## CPLX2 Complexin-2 in Sus scrofa [A0A8D0IF20]

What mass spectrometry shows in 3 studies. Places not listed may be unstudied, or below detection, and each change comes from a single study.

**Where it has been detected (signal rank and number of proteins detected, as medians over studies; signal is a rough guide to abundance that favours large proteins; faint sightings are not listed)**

• cerebral cortex; #480 of 4600 (1 study)
• caudate nucleus; #600 of 5100 (1 study)
• pancreas; #3500 of 6500 (2 studies, 2700 to 4200)